# Mus musculus Aspdh (Aspartate dehydrogenase domain-containing protein)

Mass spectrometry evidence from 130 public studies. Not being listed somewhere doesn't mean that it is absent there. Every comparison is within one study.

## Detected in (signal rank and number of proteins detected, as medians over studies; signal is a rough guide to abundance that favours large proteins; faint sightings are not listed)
- liver — no. 490 of 4500 (96 studies, middle half 350 to 710)
- kidney tubules — no. 910 of 6100 (2 studies, 860 to 970)
- kidney — no. 930 of 5100 (24 studies, middle half 740 to 1300)
- primary hepatocytes — no. 1100 of 4900 (2 studies, 460 to 1700)
- hepatocytes — no. 1400 of 3900 (5 studies, 230 to 1900)
- kidney cortex — no. 1000 of 1700 (1 study)
- glomerulus — no. 2100 of 6200 (4 studies, 1400 to 3200)
- muscle — no. 1800 of 3500 (1 study)
- subcutaneous white adipose tissue — no. 3600 of 6900 (2 studies, 2700 to 4500)
- heart — no. 3400 of 5400 (2 studies, 2200 to 4500)
- subcutaneous adipose tissue — no. 4700 of 8700 (1 study)
- liver sinusoidal endothelial cells — no. 4100 of 6500 (1 study)
- visceral adipose tissue — no. 5000 of 8700 (1 study)
- kidney glomerulus — no. 5300 of 8800 (1 study)

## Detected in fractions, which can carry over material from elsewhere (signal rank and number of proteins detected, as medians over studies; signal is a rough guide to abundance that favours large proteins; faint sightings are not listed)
- primary hepatocytes, culture medium — no. 300 of 2900 (1 study)
- liver, cytoplasm — no. 540 of 6600 (1 study)
- liver, post-nuclear supernatant — no. 480 of 3800 (1 study)
- liver, membranes — no. 470 of 3500 (1 study)
- liver, nuclear extract — no. 910 of 6500 (1 study)
- kidney, nuclear extract — no. 960 of 7200 (1 study)

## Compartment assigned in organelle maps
- cytoplasm — liver

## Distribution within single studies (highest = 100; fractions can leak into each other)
- liver 100, kidney 47, brain 17
- liver 100, kidney 44, brain 25
- liver 100, kidney 64

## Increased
- 4 weeks vs 1 week of age — kidney of C57BL/6J mice — 6.4× (n=10)
- NPLC0393 vs no NPLC0393, both with CCl4 — liver of male C57BL/6 mice — 1.4× (n=3)
- 4 weeks vs 1 week of age — liver of C57BL/6J mice — 1.9× (n=10)
- p62 S351A knock-in vs p62 wild type, both with hepatocyte Atg7 knockout — cytoplasmic fraction of livers from 3-month-old C57BL/6 mice — 1.7×
- p62 T352A knock-in vs p62 wild type, both with hepatocyte Atg7 knockout — cytoplasmic fraction of livers from 3-month-old C57BL/6 mice — 2×

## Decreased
- liver-specific Uox knockout vs control — kidney of mice with hepatocyte-specific Uox deletion and control mice — 1.7× (n=6)
- hepatocyte-specific HyD-LIR-Venus expression (Alb-Cre) vs HyD-LIR flox/flox control without Cre — livers of 5-week-old HyD-LIR flox/flox mice — 3×
- CCl4 vs olive oil control — liver of male C57BL/6 mice — 1.6× (n=3)
- MYC-driven hepatocellular carcinoma (MYC on) vs normal liver (MYC off) — liver of LAP-tTA/tetO-MYC mice — 5.4× (n=9)
- hepatocyte Tsc1 knockout with RagA GTP vs wild type — livers of adult female mice after 24 h fasting — 2.3× (n=4)
- advanced NASH (fibrotic) vs normal — liver of mice — 1.7× (n=8)
- liver-specific Lonp1 knockout vs wild type — liver of mice — 4.7× (n=3)
- hepatocyte-specific Atg7 knockout vs control — cytoplasmic fraction of livers from 3-month-old C57BL/6 mice — 2.7×
- hepatocyte Atg7 knockout with p62 S351A vs control — cytoplasmic fraction of livers from 3-month-old C57BL/6 mice — 1.7×
- fast food-mimicking diet vs low-fat diet, both at 22 °C for 24 weeks — liver of adult male mice — 1.7× (n=6)

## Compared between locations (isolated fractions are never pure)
- kidney vs brain — Mus musculus — 2.7× higher (n=2)
- kidney vs brain — Mus musculus — 1.8× higher (n=2)
- kidney vs liver, ZT10 — Mus musculus nuclear extract — 3.7× lower (n=3)
- liver vs brain — Mus musculus — 5.9× higher (n=2)
- liver vs brain — Mus musculus — 4× higher (n=2)
- lung vs liver — Mus musculus membranes — quantified only in Liver untreated (n=3)
- lung vs liver, ZT10 — Mus musculus nuclear extract — quantified only in Liver ZT10 (n=3)